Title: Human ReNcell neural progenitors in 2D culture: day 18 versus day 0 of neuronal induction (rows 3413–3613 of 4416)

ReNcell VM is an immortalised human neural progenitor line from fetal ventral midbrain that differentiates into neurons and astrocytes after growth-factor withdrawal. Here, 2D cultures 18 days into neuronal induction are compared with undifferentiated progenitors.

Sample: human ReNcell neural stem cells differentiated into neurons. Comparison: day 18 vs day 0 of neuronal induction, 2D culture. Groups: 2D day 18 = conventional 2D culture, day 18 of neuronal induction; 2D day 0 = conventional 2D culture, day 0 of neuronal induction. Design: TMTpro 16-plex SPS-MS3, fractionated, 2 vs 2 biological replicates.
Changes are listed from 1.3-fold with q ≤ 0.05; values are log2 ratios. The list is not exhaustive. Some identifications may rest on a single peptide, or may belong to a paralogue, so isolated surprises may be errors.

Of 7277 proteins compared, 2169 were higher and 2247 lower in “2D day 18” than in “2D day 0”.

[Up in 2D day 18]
* MMP15 (Matrix metalloproteinase-15)	+0.6, 2/2 agree
* MYH10 (Myosin-10)	+0.6, 2/2 agree
* EMD (Emerin)	+0.6, 2/2 agree
* CHMP1B (Charged multivesicular body protein 1b)	+0.6, 2/2 agree
* UBE2F (NEDD8-conjugating enzyme UBE2F)	+0.6, 2/2 agree
* MPP1 (55 kDa erythrocyte membrane protein)	+0.6, 2/2 agree
* PIR (Pirin)	+0.6, 2/2 agree
* MARK4 (MAP/microtubule affinity-regulating kinase 4)	+0.6, 2/2 agree
* PDGFC (Platelet-derived growth factor C)	+0.6, 2/2 agree
* SLC33A1 (Acetyl-coenzyme A transporter 1)	+0.6, 2/2 agree
* HTRA2 (Serine protease HTRA2, mitochondrial)	+0.6, 2/2 agree
* ATP5PB (ATP synthase peripheral stalk subunit b, mitochondrial)	+0.6, 2/2 agree
* PXMP2 (Peroxisomal membrane protein 2)	+0.6, 2/2 agree
* IFFO1 (Non-homologous end joining factor IFFO1)	+0.6, 2/2 agree
* WASH2P (WAS protein family homolog 2)	+0.6, 2/2 agree
* UFSP2 (Ufm1-specific protease 2)	+0.6, 2/2 agree
* SPNS1 (Protein spinster homolog 1)	+0.6, 2/2 agree
* MT1F (Metallothionein-1F)	+0.6, 2/2 agree
* ARAP1 (Arf-GAP with Rho-GAP domain, ANK repeat and PH domain-containing protein 1)	+0.6, 2/2 agree
* PRSS23 (Serine protease 23)	+0.6, 2/2 agree
* ANTXR1 (Anthrax toxin receptor 1)	+0.6, 2/2 agree
* CUL9 (Cullin-9)	+0.6, 2/2 agree
* STARD3 (StAR-related lipid transfer protein 3)	+0.6, 2/2 agree
* C11orf68 (UPF0696 protein C11orf68)	+0.6, 2/2 agree
* ENGASE (Cytosolic endo-beta-N-acetylglucosaminidase)	+0.6, 2/2 agree
* NCKAP1 (Nck-associated protein 1)	+0.6, 2/2 agree
* CAMK2D (Calcium/calmodulin-dependent protein kinase type II subunit delta)	+0.6, 2/2 agree
* ATP6V1D (V-type proton ATPase subunit D)	+0.6, 2/2 agree
* CACNB2 (Voltage-dependent L-type calcium channel subunit beta-2)	+0.6, 2/2 agree
* AGPAT5 (1-acyl-sn-glycerol-3-phosphate acyltransferase epsilon)	+0.6, 2/2 agree
* GGT7 (Glutathione hydrolase 7)	+0.6, 2/2 agree
* PEX6 (Peroxisomal ATPase PEX6)	+0.6, 2/2 agree
* AP5Z1 (AP-5 complex subunit zeta-1)	+0.6, 2/2 agree
* DBNDD1 (Dysbindin domain-containing protein 1)	+0.6, 2/2 agree
* WASHC5 (WASH complex subunit 5)	+0.6, 2/2 agree
* HIP1R (Huntingtin-interacting protein 1-related protein)	+0.6, 2/2 agree
* PREB (Guanine nucleotide-exchange factor SEC12)	+0.6, 2/2 agree
* CCDC85C (Coiled-coil domain-containing protein 85C)	+0.6, 2/2 agree
* PPIC (Peptidyl-prolyl cis-trans isomerase C)	+0.6, 2/2 agree
* SEPTIN10 (Septin-10)	+0.6, 2/2 agree
* SHOC2 (Leucine-rich repeat protein SHOC-2)	+0.6, 2/2 agree
* BPIFA3 (BPI fold-containing family A member 3)	+0.6, 2/2 agree
* DCTN6 (Dynactin subunit 6)	+0.6, 2/2 agree
* BCAM (Basal cell adhesion molecule)	+0.6, 2/2 agree
* MFSD10 (Major facilitator superfamily domain-containing protein 10)	+0.6, 2/2 agree
* DPP8 (Dipeptidyl peptidase 8)	+0.6, 2/2 agree
* PLPBP (Pyridoxal phosphate homeostasis protein)	+0.6, 2/2 agree
* CTNNB1 (Catenin beta-1)	+0.6, 2/2 agree
* FCGRT (IgG receptor FcRn large subunit p51)	+0.6, 2/2 agree
* BORCS7 (BLOC-1-related complex subunit 7)	+0.6, 2/2 agree
* S100A13 (Protein S100-A13)	+0.6, 2/2 agree
* FLOT2 (Flotillin-2)	+0.6, 2/2 agree
* ADAM17 (Disintegrin and metalloproteinase domain-containing protein 17)	+0.6, 2/2 agree
* LACTB2 (Endoribonuclease LACTB2)	+0.6, 2/2 agree
* PLCG2 (1-phosphatidylinositol 4,5-bisphosphate phosphodiesterase gamma-2)	+0.6, 2/2 agree
* WNK3 (Serine/threonine-protein kinase WNK3)	+0.6, 2/2 agree
* SKIC2 (Superkiller complex protein 2)	+0.6, 2/2 agree
* RABGAP1L (Rab GTPase-activating protein 1-like)	+0.6, 2/2 agree
* OCIAD1 (OCIA domain-containing protein 1)	+0.6, 2/2 agree
* PARD6B (Partitioning defective 6 homolog beta)	+0.6, 2/2 agree
* PIP4K2A (Phosphatidylinositol 5-phosphate 4-kinase type-2 alpha)	+0.6, 2/2 agree
* MOGS (Mannosyl-oligosaccharide glucosidase)	+0.6, 2/2 agree
* BCS1L (Mitochondrial chaperone BCS1)	+0.6, 2/2 agree
* OR52N4 (Olfactory receptor 52N4)	+0.6, 2/2 agree
* SNX21 (Sorting nexin-21)	+0.6, 2/2 agree
* CYRIB (CYFIP-related Rac1 interactor B)	+0.6, 2/2 agree
* GYG1 (Glycogenin-1)	+0.6, 2/2 agree
* MINDY4 (Probable ubiquitin carboxyl-terminal hydrolase MINDY-4)	+0.6, 2/2 agree
* CRELD2 (Protein disulfide isomerase CRELD2)	+0.6, 2/2 agree
* UBE4A (Ubiquitin conjugation factor E4 A)	+0.6, 2/2 agree
* ADAM9 (Disintegrin and metalloproteinase domain-containing protein 9)	+0.6, 2/2 agree
* SLC25A22 (Mitochondrial glutamate carrier 1)	+0.6, 2/2 agree
* ARFRP1 (ADP-ribosylation factor-related protein 1)	+0.6, 2/2 agree
* MDP1 (Magnesium-dependent phosphatase 1)	+0.6, 2/2 agree
* JAK1 (Tyrosine-protein kinase JAK1)	+0.6, 2/2 agree
* ANTXR2 (Anthrax toxin receptor 2)	+0.6, 2/2 agree
* RAB7A (Ras-related protein Rab-7a)	+0.6, 2/2 agree
* TAF4B (Transcription initiation factor TFIID subunit 4B)	+0.6, 2/2 agree
* STK39 (STE20/SPS1-related proline-alanine-rich protein kinase)	+0.6, 2/2 agree
* ABCC10 (ATP-binding cassette sub-family C member 10)	+0.6, 2/2 agree
* SLC38A10 (Solute carrier family 38 member 10)	+0.6, 2/2 agree
* ATP5F1A (ATP synthase F(1) complex subunit alpha, mitochondrial)	+0.6, 2/2 agree
* GNPAT (Dihydroxyacetone phosphate acyltransferase)	+0.6, 2/2 agree
* L2HGDH (L-2-hydroxyglutarate dehydrogenase, mitochondrial)	+0.6, 2/2 agree
* MOCS2 (Molybdopterin synthase sulfur carrier subunit)	+0.6, 2/2 agree
* PISD (Phosphatidylserine decarboxylase proenzyme, mitochondrial)	+0.6, 2/2 agree
* BCL2L13 (Bcl-2-like protein 13)	+0.6, 2/2 agree
* CRYZL1 (Quinone oxidoreductase-like protein 1)	+0.6, 2/2 agree
* KIAA0232 (Uncharacterized protein KIAA0232)	+0.6, 2/2 agree
* COMMD7 (COMM domain-containing protein 7)	+0.6, 2/2 agree
* AP2A2 (AP-2 complex subunit alpha-2)	+0.6, 2/2 agree
* KCTD6 (BTB/POZ domain-containing protein KCTD6)	+0.6, 2/2 agree
* TSKU (Tsukushi)	+0.6, 2/2 agree
* USP5 (Ubiquitin carboxyl-terminal hydrolase 5)	+0.6, 2/2 agree
* ERG28 (Ergosterol biosynthetic protein 28 homolog)	+0.6, 2/2 agree
* DNAJC11 (DnaJ homolog subfamily C member 11)	+0.6, 2/2 agree
* RAB36 (Ras-related protein Rab-36)	+0.6, 2/2 agree
* MAP1S (Microtubule-associated protein 1S)	+0.6, 2/2 agree
* VPS11 (Vacuolar protein sorting-associated protein 11 homolog)	+0.6, 2/2 agree
* SLC12A4 (Solute carrier family 12 member 4)	+0.6, 2/2 agree

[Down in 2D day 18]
* YME1L1 (ATP-dependent zinc metalloprotease YME1L1)	-0.6, 2/2 agree
* LARP1 (La-related protein 1)	-0.6, 2/2 agree
* RPL3 (Large ribosomal subunit protein uL3)	-0.6, 2/2 agree
* EIF4ENIF1 (Eukaryotic translation initiation factor 4E transporter)	-0.6, 2/2 agree
* EEF1D (Elongation factor 1-delta)	-0.6, 2/2 agree
* RPL39 (Large ribosomal subunit protein eL39)	-0.6, 2/2 agree
* EPHA3 (Ephrin type-A receptor 3)	-0.6, 2/2 agree
* SRSF11 (Serine/arginine-rich splicing factor 11)	-0.6, 2/2 agree
* RNPC3 (RNA-binding region-containing protein 3)	-0.6, 2/2 agree
* FAM20B (Glycosaminoglycan xylosylkinase)	-0.6, 2/2 agree
* ZC3H13 (Zinc finger CCCH domain-containing protein 13)	-0.6, 2/2 agree
* TPT1 (Translationally-controlled tumor protein)	-0.6, 2/2 agree
* CNOT9 (CCR4-NOT transcription complex subunit 9)	-0.6, 2/2 agree
* MED13 (Mediator of RNA polymerase II transcription subunit 13)	-0.6, 2/2 agree
* MCRS1 (Microspherule protein 1)	-0.6, 2/2 agree
* ACACA (Acetyl-CoA carboxylase 1)	-0.6, 2/2 agree
* H2BC18 (Histone H2B type 2-F)	-0.6, 2/2 agree
* GGA2 (ADP-ribosylation factor-binding protein GGA2)	-0.6, 2/2 agree
* HNRNPA3 (Heterogeneous nuclear ribonucleoprotein A3)	-0.6, 2/2 agree
* NAA40 (N-alpha-acetyltransferase 40)	-0.6, 2/2 agree
* POLRMT (DNA-directed RNA polymerase, mitochondrial)	-0.6, 2/2 agree
* RBM14 (RNA-binding protein 14)	-0.6, 2/2 agree
* RPS5 (Small ribosomal subunit protein uS7)	-0.6, 2/2 agree
* ASH2L (Set1/Ash2 histone methyltransferase complex subunit ASH2)	-0.6, 2/2 agree
* EDC3 (Enhancer of mRNA-decapping protein 3)	-0.6, 2/2 agree
* DUSP16 (Dual specificity protein phosphatase 16)	-0.6, 2/2 agree
* H2AZ2 (Histone H2A.V)	-0.6, 2/2 agree
* ASRGL1 (Isoaspartyl peptidase/L-asparaginase)	-0.6, 2/2 agree
* ZC3H7A (Zinc finger CCCH domain-containing protein 7A)	-0.6, 2/2 agree
* PRPF40A (Pre-mRNA-processing factor 40 homolog A)	-0.6, 2/2 agree
* CSTF2 (Cleavage stimulation factor subunit 2)	-0.6, 2/2 agree
* CDYL (Chromodomain Y-like protein)	-0.6, 2/2 agree
* DROSHA (Ribonuclease 3)	-0.6, 2/2 agree
* DOK1 (Docking protein 1)	-0.6, 2/2 agree
* EIF3H (Eukaryotic translation initiation factor 3 subunit H)	-0.6, 2/2 agree
* SMC3 (Structural maintenance of chromosomes protein 3)	-0.6, 2/2 agree
* RPL17 (Large ribosomal subunit protein uL22)	-0.6, 2/2 agree
* INTS6 (Integrator complex subunit 6)	-0.6, 2/2 agree
* HPF1 (Histone PARylation factor 1)	-0.6, 2/2 agree
* CNOT7 (CCR4-NOT transcription complex subunit 7)	-0.6, 2/2 agree
* BRD3 (Bromodomain-containing protein 3)	-0.6, 2/2 agree
* STX10 (Syntaxin-10)	-0.6, 2/2 agree
* BBX (HMG box transcription factor BBX)	-0.6, 2/2 agree
* MAP4K5 (Mitogen-activated protein kinase kinase kinase kinase 5)	-0.6, 2/2 agree
* PTS (6-pyruvoyl tetrahydrobiopterin synthase)	-0.6, 2/2 agree
* SLU7 (Pre-mRNA-splicing factor SLU7)	-0.6, 2/2 agree
* BICD2 (Protein bicaudal D homolog 2)	-0.6, 2/2 agree
* GTF3C5 (General transcription factor 3C polypeptide 5)	-0.6, 2/2 agree
* ASTE1 (Single-strand DNA endonuclease ASTE1)	-0.6, 2/2 agree
* TXNL4A (Thioredoxin-like protein 4A)	-0.6, 2/2 agree
* SS18L2 (SS18-like protein 2)	-0.6, 2/2 agree
* RBM25 (RNA-binding protein 25)	-0.6, 2/2 agree
* PUM1 (Pumilio homolog 1)	-0.6, 2/2 agree
* DDA1 (DET1- and DDB1-associated protein 1)	-0.6, 2/2 agree
* ETV6 (Transcription factor ETV6)	-0.6, 2/2 agree
* MTFR1 (Mitochondrial fission regulator 1)	-0.6, 2/2 agree
* MAEA (E3 ubiquitin-protein transferase MAEA)	-0.6, 2/2 agree
* METTL6 (tRNA N(3)-cytidine methyltransferase METTL6)	-0.6, 2/2 agree
* POU3F2 (POU domain, class 3, transcription factor 2)	-0.6, 2/2 agree
* PMS2 (Mismatch repair endonuclease PMS2)	-0.6, 2/2 agree
* SDHA (Succinate dehydrogenase [ubiquinone] flavoprotein subunit, mitochondrial)	-0.6, 2/2 agree
* TRA2B (Transformer-2 protein homolog beta)	-0.6, 2/2 agree
* CHST14 (Carbohydrate sulfotransferase 14)	-0.6, 2/2 agree
* KDM5A (Lysine-specific demethylase 5A)	-0.6, 2/2 agree
* RSRC1 (Serine/Arginine-related protein 53)	-0.6, 2/2 agree
* MPHOSPH8 (M-phase phosphoprotein 8)	-0.6, 2/2 agree
* DHX40 (Probable ATP-dependent RNA helicase DHX40)	-0.6, 2/2 agree
* POU3F3 (POU domain, class 3, transcription factor 3)	-0.6, 2/2 agree
* DHX30 (ATP-dependent RNA helicase DHX30)	-0.6, 2/2 agree
* CCDC106 (Coiled-coil domain-containing protein 106)	-0.6, 2/2 agree
* FBXL19 (F-box/LRR-repeat protein 19)	-0.6, 2/2 agree
* RXRB (Retinoic acid receptor RXR-beta)	-0.6, 2/2 agree
* EPHA2 (Ephrin type-A receptor 2)	-0.6, 2/2 agree
* MKNK1 (MAP kinase-interacting serine/threonine-protein kinase 1)	-0.6, 2/2 agree
* MRPS18B (Small ribosomal subunit protein mS40)	-0.6, 2/2 agree
* RPL7 (Large ribosomal subunit protein uL30)	-0.6, 2/2 agree
* GPRIN1 (G protein-regulated inducer of neurite outgrowth 1)	-0.6, 2/2 agree
* TRRAP (Transformation/transcription domain-associated protein)	-0.6, 2/2 agree
* CCT6A (T-complex protein 1 subunit zeta)	-0.6, 2/2 agree
* PRPF19 (Pre-mRNA-processing factor 19)	-0.6, 2/2 agree
* RBM15B (Putative RNA-binding protein 15B)	-0.6, 2/2 agree
* NANP (N-acylneuraminate-9-phosphatase)	-0.6, 2/2 agree
* NDUFS7 (NADH dehydrogenase [ubiquinone] iron-sulfur protein 7, mitochondrial)	-0.6, 2/2 agree
* EEF2KMT (Protein-lysine N-methyltransferase EEF2KMT)	-0.6, 2/2 agree
* TSR3 (18S rRNA aminocarboxypropyltransferase)	-0.6, 2/2 agree
* KDM6A (Lysine-specific demethylase 6A)	-0.6, 2/2 agree
* RAPH1 (Ras-associated and pleckstrin homology domains-containing protein 1)	-0.6, 2/2 agree
* MRPS24 (Small ribosomal subunit protein uS3m)	-0.6, 2/2 agree
* EEF1G (Elongation factor 1-gamma)	-0.6, 2/2 agree
* CXXC1 (CXXC-type zinc finger protein 1)	-0.6, 2/2 agree
* C8orf33 (UPF0488 protein C8orf33)	-0.6, 2/2 agree
* ISCA1 (Iron-sulfur cluster assembly 1 homolog, mitochondrial)	-0.6, 2/2 agree
* SMARCAL1 (SWI/SNF-related matrix-associated actin-dependent regulator of chromatin subfamily A-like protein 1)	-0.6, 2/2 agree
* NHEJ1 (Non-homologous end-joining factor 1)	-0.6, 2/2 agree
* HSPBP1 (Hsp70-binding protein 1)	-0.6, 2/2 agree
* EIF5 (Eukaryotic translation initiation factor 5)	-0.6, 2/2 agree
* LAS1L (Ribosomal biogenesis protein LAS1L)	-0.6, 2/2 agree
* THG1L (Probable tRNA(His) guanylyltransferase)	-0.6, 2/2 agree
* CCT3 (T-complex protein 1 subunit gamma)	-0.6, 2/2 agree
* SRSF5 (Serine/arginine-rich splicing factor 5)	-0.6, 2/2 agree
* RPS7 (Small ribosomal subunit protein eS7)	-0.6, 2/2 agree